== Ribosome-recycling factor (frr) in Mycobacterium tuberculosis ==

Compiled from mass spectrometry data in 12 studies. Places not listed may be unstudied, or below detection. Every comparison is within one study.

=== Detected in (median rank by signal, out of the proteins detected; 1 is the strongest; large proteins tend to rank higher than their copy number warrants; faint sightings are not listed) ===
- cultured cells [no. 220 of 2000 (11 studies, middle half 79 to 270)]

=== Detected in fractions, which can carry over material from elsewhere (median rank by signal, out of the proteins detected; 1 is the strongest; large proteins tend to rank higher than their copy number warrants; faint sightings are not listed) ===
- cultured cells, culture medium [no. 70 of 760 (2 studies, 50 to 90)]

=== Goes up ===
- culture filtrate of Mycobacterium tuberculosis clinical isolate S169 cultures | acid stress pH 4.5 vs pH 6.5 | 1.6-fold (n=3)